Title: EPRS Bifunctional glutamate/proline--tRNA ligase, Cavia porcellus [A0A286XVI6]

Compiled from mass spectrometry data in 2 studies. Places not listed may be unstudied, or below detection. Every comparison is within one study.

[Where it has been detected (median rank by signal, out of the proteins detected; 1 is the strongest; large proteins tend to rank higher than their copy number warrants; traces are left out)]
* choroid [no. 61 of 6700 (1 study)]
* sclera [no. 69 of 6100 (1 study)]
* retina [no. 83 of 6600 (1 study)]

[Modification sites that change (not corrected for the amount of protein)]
* T980 phosphorylation (XP_023422630.1): left ventricle free wall of guinea pig hearts | aortic constriction plus isoproterenol heart failure vs sham control | 1.5x higher (n=4)